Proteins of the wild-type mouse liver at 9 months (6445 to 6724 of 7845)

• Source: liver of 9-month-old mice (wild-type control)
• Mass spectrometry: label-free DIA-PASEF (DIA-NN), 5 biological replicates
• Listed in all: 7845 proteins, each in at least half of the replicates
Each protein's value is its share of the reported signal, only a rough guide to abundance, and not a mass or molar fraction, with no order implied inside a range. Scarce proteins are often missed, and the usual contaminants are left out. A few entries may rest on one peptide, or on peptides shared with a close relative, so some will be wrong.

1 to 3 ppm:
3110040N11Rik (Uncharacterized protein); 6030458C11Rik (RIKEN cDNA 6030458C11 gene); Adam23 (Disintegrin and metalloproteinase domain-containing protein 23); Adat1 (tRNA-specific adenosine deaminase 1); Afg2b (ATPase family gene 2 protein homolog B); Ahdc1 (Transcription factor Gibbin); Ahsp (Alpha-hemoglobin-stabilizing protein); Airim (AFG2-interacting ribosome maturation factor); Alg6 (Dolichyl pyrophosphate Man9GlcNAc2 alpha-1,3-glucosyltransferase); Alkbh5 (RNA demethylase ALKBH5); Als2cl (ALS2 C-terminal-like protein); Anapc13 (Anaphase-promoting complex subunit 13); Angel2 (Protein angel homolog 2); Ankmy2 (Ankyrin repeat and MYND domain-containing protein 2); Ankrd50 (Ankyrin repeat domain 50); Anxa13 (Annexin A13); Arhgap15 (Rho GTPase-activating protein 15); Arhgap31 (Rho GTPase-activating protein 31); Arhgap39 (Rho GTPase-activating protein 39); Arl6 (ADP-ribosylation factor-like protein 6); Armh1 (Armadillo-like helical domain containing 1); Atp1a4 (Sodium/potassium-transporting ATPase subunit alpha-4); Atp5if1 (ATPase inhibitor, mitochondrial); Atp7a (Copper-transporting ATPase 1).
Atp9b (Probable phospholipid-transporting ATPase IIB); B3galt6 (Beta-1,3-galactosyltransferase 6); B3GNT2 (N-acetyllactosaminide beta-1,3-N-acetylglucosaminyltransferase 2); Bcl2l11 (Bcl-2-like protein 11); C1galt1c1 (C1GALT1-specific chaperone 1); C1qa (Complement C1q subcomponent subunit A); C1qc (Complement C1q subcomponent subunit C); Camkk2 (Calcium/calmodulin-dependent protein kinase kinase 2); Camsap2 (Calmodulin-regulated spectrin-associated protein 2); Cap2 (Adenylyl cyclase-associated protein 2); Cavin4 (Caveolae-associated protein 4); Ccdc167 (Coiled-coil domain-containing protein 167); Cd200 (OX-2 membrane glycoprotein); Cdc45 (Cell division control protein 45 homolog); Cdk10 (Cyclin-dependent kinase 10); Cdk2ap1/Cdk2ap2 (Cyclin-dependent kinase 2-associated protein 1); Cdyl (Chromodomain Y-like protein); Cela1 (Chymotrypsin-like elastase family member 1); Cela3b (Chymotrypsin-like elastase family member 3B); Cfap418 (Cilia- and flagella-associated protein 418); Cfhr1 (Complement factor H-related 1); Clk3 (Dual specificity protein kinase CLK3); Cmc1 (COX assembly mitochondrial protein homolog); Cnot2 (CCR4-NOT transcription complex subunit 2).
Cntfr (Ciliary neurotrophic factor receptor subunit alpha); Cntrl (Centriolin); COA4 (Cytochrome c oxidase assembly factor 4 homolog, mitochondrial); Coa5 (Cytochrome c oxidase assembly factor 5); Col3a1 (Collagen alpha-1(III) chain); Col5a3 (Collagen type V alpha 3 chain); Cpeb4 (Cytoplasmic polyadenylation element-binding protein 4); Crls1 (Cardiolipin synthase (CMP-forming)); Cxxc1 (CXXC-type zinc finger protein 1); D3Z5I1; Dab2ip (Disabled homolog 2-interacting protein); Dda1 (DET1- and DDB1-associated protein 1); Ddx49 (Probable ATP-dependent RNA helicase DDX49); Ddx60 (DExD/H box helicase 60); Dennd2d (DENN domain-containing protein 2D); Dnajb14 (DnaJ homolog subfamily B member 14); Dok2 (Docking protein 2); Dph2 (2-(3-amino-3-carboxypropyl)histidine synthase subunit 2); Dqx1 (ATP-dependent RNA helicase homolog DQX1); Dvl2 (Segment polarity protein dishevelled homolog DVL-2); Efnb1 (Ephrin-B1); Ehmt2 (Histone-lysine N-methyltransferase EHMT2); Entpd2 (Ectonucleoside triphosphate diphosphohydrolase 2); Esrra (Steroid hormone receptor ERR1).
Etfbkmt (Electron transfer flavoprotein beta subunit lysine methyltransferase); Eya3 (Protein phosphatase EYA3); Faim (Fas apoptotic inhibitory molecule 1); Fam241b (Protein FAM241B); Fbh1 (F-box DNA helicase 1); Fbln2 (Fibulin-2); Fbxo21 (F-box only protein 21); Fcgr1 (High affinity immunoglobulin gamma Fc receptor I); Fcgr4 (Low affinity immunoglobulin gamma Fc region receptor III-A); Fhip1b (FHF complex subunit HOOK-interacting protein 1B); Fibp (Acidic fibroblast growth factor intracellular-binding protein); Fkbp7 (Peptidyl-prolyl cis-trans isomerase FKBP7); Fkbpl (FK506-binding protein-like); Foxo3 (Forkhead box protein O3); Fra10ac1 (Protein FRA10AC1 homolog); Gas6 (Growth arrest-specific protein 6); Gfra1 (GDNF family receptor alpha-1); Ghdc (GH3 domain-containing protein); Glb1l (Beta-galactosidase-1-like protein); Glmn (Glomulin); Golga1 (Golgin subfamily A member 1); Gpr107 (Protein GPR107); Gpsm3 (G-protein-signaling modulator 3); Gtf2h2 (General transcription factor IIH subunit 2).
Gxylt1 (Glucoside xylosyltransferase 1); Hddc2 (5'-deoxynucleotidase HDDC2); Herc2 (E3 ubiquitin-protein ligase HERC2); Hyal1 (Hyaluronidase-1); Icmt (Protein-S-isoprenylcysteine O-methyltransferase); Igkv13-85 (Immunoglobulin kappa chain variable 13-85); Igkv14-100 (Immunoglobulin kappa chain variable 14-100); Igkv4-91 (Immunoglobulin kappa chain variable 4-91); Iglc2 (Ig lambda-2 chain C region); Ikbke (Inhibitor of nuclear factor kappa-B kinase subunit epsilon); Ilrun (Protein ILRUN); Imp4 (U3 small nucleolar ribonucleoprotein protein IMP4); Inhbe (Inhibin beta E chain); Ino80 (Chromatin-remodeling ATPase INO80); Inpp4a (Inositol polyphosphate-4-phosphatase type I A); Ints8 (Integrator complex subunit 8); Jmjd1c (Probable JmjC domain-containing histone demethylation protein 2C); Jpt1 (Jupiter microtubule associated homolog 1); Kct2 (Keratinocyte-associated transmembrane protein 2); Kiaa2013 (Uncharacterized protein KIAA2013); Kin (DNA/RNA-binding protein KIN17); Lcn2 (Neutrophil gelatinase-associated lipocalin); Lipt2 (Octanoyl-[acyl-carrier-protein]:protein N-octanoyltransferase LIPT2, mitochondrial); Lmbrd1 (Lysosomal cobalamin transport escort protein LMBD1).
Lmod1 (Leiomodin-1); Lpcat1 (Lysophosphatidylcholine acyltransferase 1); Lpxn (Leupaxin); Lrch3 (DISP complex protein LRCH3); Lrrc25 (Leucine-rich repeat-containing protein 25); Lrsam1 (E3 ubiquitin-protein ligase LRSAM1); Maco1 (Macoilin); Madd (MAP kinase-activating death domain protein); Malsu1 (Mitochondrial assembly of ribosomal large subunit protein 1); Map4k3 (Mitogen-activated protein kinase kinase kinase kinase 3); Mapkapk3 (MAP kinase-activated protein kinase 3); Mcl1 (Induced myeloid leukemia cell differentiation protein Mcl-1 homolog); Mea1 (Male-enhanced antigen 1); Med15 (Mediator of RNA polymerase II transcription subunit 15); Med24 (Mediator of RNA polymerase II transcription subunit 24); Med8 (Mediator of RNA polymerase II transcription subunit 8); Mef2d (Myocyte-specific enhancer factor 2D); Mettl17 (Ribosome assembly protein METTL17, mitochondrial); Mideas (Mitotic deacetylase associated SANT domain protein); Mphosph8 (M-phase phosphoprotein 8); Mrc2 (C-type mannose receptor 2); Mrps36 (Mitochondrial ribosomal protein S36); Mtrf1 (Peptide chain release factor 1, mitochondrial); Myo19 (Unconventional myosin-XIX).
Myo3b (Myosin-IIIb); Naa12 (N-terminal amino-acid N(alpha)-acetyltransferase NatA); Naa38 (N-alpha-acetyltransferase 38, NatC auxiliary subunit); Naip7/Naip6 (Baculoviral IAP repeat-containing protein 1g); Natd1 (Protein NATD1); Nedd1 (Protein NEDD1); Ngfr (Tumor necrosis factor receptor superfamily member 16); Nr2f2 (COUP transcription factor 2); Nsmce3 (Non-structural maintenance of chromosomes element 3 homolog); Nsrp1 (Nuclear speckle splicing regulatory protein 1); Oas3 (2'-5'-oligoadenylate synthase 3); Osbp2 (Oxysterol-binding protein 2); Otub2 (Ubiquitin thioesterase OTUB2); P33monox (Putative monooxygenase p33MONOX); P4ha2 (Prolyl 4-hydroxylase subunit alpha-2); Pagr1a (PAXIP1-associated glutamate-rich protein 1A); Pak4 (Serine/threonine-protein kinase PAK 4); Pan2 (PAN2-PAN3 deadenylation complex catalytic subunit Pan2); Pcsk6 (Proprotein convertase subtilisin/kexin type 6); Pde8a (High affinity cAMP-specific and IBMX-insensitive 3',5'-cyclic phosphodiesterase 8A); Pdxp (Chronophin); Phc2 (Polyhomeotic-like protein 2); Plaat3 (Phospholipase A and acyltransferase 3); Plp2 (Proteolipid protein 2).
Pmf1 (Polyamine-modulated factor 1); Pnliprp1 (Inactive pancreatic lipase-related protein 1); Pno1 (RNA-binding protein PNO1); Polb (DNA polymerase beta); Polr1b (DNA-directed RNA polymerase I subunit RPA2); Polr1d (DNA-directed RNA polymerases I and III subunit RPAC2); Polr2l (DNA-directed RNA polymerases I, II, and III subunit RPABC5); Polr3a (DNA-directed RNA polymerase subunit); Ppp1r13l (RelA-associated inhibitor); Ppp1r14b (Protein phosphatase 1 regulatory subunit 14B); Ppp1r14c (Protein phosphatase 1 regulatory subunit 14C); Ppp2r2d (Serine/threonine-protein phosphatase 2A 55 kDa regulatory subunit B delta isoform); Ppp2r3a (Protein phosphatase 2, regulatory subunit B'', alpha); Prkar2b (cAMP-dependent protein kinase type II-beta regulatory subunit); Prkci (Protein kinase C iota type); Prr14 (Proline-rich protein 14); Prss3b (trypsin); Ptpn3 (Tyrosine-protein phosphatase non-receptor type 3); Q922M7 (Ashwin); Qtrt2 (Queuine tRNA-ribosyltransferase accessory subunit 2); Rab11fip1 (Rab11 family-interacting protein 1); Rab13 (Ras-related protein Rab-13); Rab27b (Ras-related protein Rab-27B); Rab3d (Ras-related protein Rab-3D).
Rad1 (Cell cycle checkpoint protein RAD1); Rap2a (Ras-related protein Rap-2a); Rapgef5 (Rap guanine nucleotide exchange factor 5); Rasal1 (RasGAP-activating-like protein 1); Rasal2 (RAS protein activator like 2); Rbfox2 (RNA binding protein fox-1 homolog 2); Rbm38 (RNA-binding protein 38); Rbsn (Rabenosyn-5); Rcor3 (REST corepressor 3); Rftn1 (Raftlin); Riok2 (Serine/threonine-protein kinase RIO2); Robo1 (Roundabout homolog 1); Rps19bp1 (Active regulator of SIRT1); S1pr1 (Sphingosine 1-phosphate receptor 1); Saal1 (Protein SAAL1); Sap30l (Histone deacetylase complex subunit SAP30L); Sdad1 (Protein SDA1 homolog); Sdcbp (Syntenin-1); Sde2 (Splicing regulator SDE2); Serf2 (Small EDRK-rich factor 2); Serpina3f (Serine protease inhibitor A3F); Sgf29 (SAGA-associated factor 29); Siglec12 (Sialic acid-binding Ig-like lectin 12); Sin3b (Paired amphipathic helix protein Sin3b).
Slc15a4 (Solute carrier family 15 member 4); Slc17a5 (Sialin); Slc30a10 (Calcium/manganese antiporter SLC30A10); Slc30a6 (Zinc transporter 6); Slc3a1 (Amino acid transporter heavy chain SLC3A1); Slc4a7 (Sodium bicarbonate cotransporter 3); Smap (Small acidic protein); Smarcad1 (SWI/SNF-related matrix-associated actin-dependent regulator of chromatin subfamily A containing DEAD/H box 1); Smg6 (Telomerase-binding protein EST1A); Snrnp27 (U4/U6.U5 small nuclear ribonucleoprotein 27 kDa protein); Snx24 (Sorting nexin-24); Snx8 (Sorting nexin-8); Spin1 (Spindlin-1); Sppl2a (Signal peptide peptidase-like 2A); Srebf1 (Sterol regulatory element-binding protein 1); Stap2 (Signal-transducing adaptor protein 2); Stat2 (Signal transducer and activator of transcription); Steep1 (STING ER exit protein); Supt7l (STAGA complex 65 subunit gamma); Suz12 (Polycomb protein Suz12); Taf5l (TAF5-like RNA polymerase II p300/CBP-associated factor-associated factor 65 kDa subunit 5L); Tanc1 (Protein TANC1); Tango6 (Transport and Golgi organization protein 6 homolog); Tbc1d32 (Protein broad-minded).
Tes (Testin); Tfb2m (Dimethyladenosine transferase 2, mitochondrial); Tfcp2 (Alpha-globin transcription factor CP2); Tgfbr1 (TGF-beta receptor type-1); Thg1l (Probable tRNA(His) guanylyltransferase); Timp3 (Metalloproteinase inhibitor 3); Tmem104 (Transmembrane protein 104); Tmem201 (Transmembrane protein 201); Tmem263 (Transmembrane protein 263); Tnfaip8 (Tumor necrosis factor alpha-induced protein 8); Traf2 (TNF receptor-associated factor 2); Trim32 (E3 ubiquitin-protein ligase TRIM32); Ttc13 (Tetratricopeptide repeat domain 13); Txnip (Thioredoxin-interacting protein); Ube3b (Ubiquitin-protein ligase E3B); Ubl3 (Ubiquitin-like protein 3); Uck2 (Uridine-cytidine kinase 2); Ulk3 (Serine/threonine-protein kinase ULK3); Uqcc4 (Ubiquinol-cytochrome c reductase complex assembly factor 4); Usp32 (Ubiquitin carboxyl-terminal hydrolase 32); Usp33 (Ubiquitin carboxyl-terminal hydrolase 33); Utp11 (Probable U3 small nucleolar RNA-associated protein 11); Utp3 (Something about silencing protein 10); Uxt (Protein UXT).
Vmac (Vimentin-type intermediate filament-associated coiled-coil protein); Vsir (V-type immunoglobulin domain-containing suppressor of T-cell activation); Vwa1 (von Willebrand factor A domain-containing protein 1); Wdr41 (WD repeat-containing protein 41); Whr1 (Winged helix repair factor 1); Wipf2 (WAS/WASL-interacting protein family member 2); Xrcc4 (DNA repair protein XRCC4); Yipf3 (Protein YIPF3); Zcchc24 (Zinc finger CCHC domain-containing protein 24); Zdhhc17 (Palmitoyltransferase ZDHHC17); Zdhhc6 (Palmitoyltransferase ZDHHC6); Zfand3 (AN1-type zinc finger protein 3); Zmat2 (Zinc finger matrin-type protein 2); Zmym2 (Zinc finger MYM-type protein 2); Znf281 (Zinc finger protein 281); Znf687 (Zinc finger protein 687).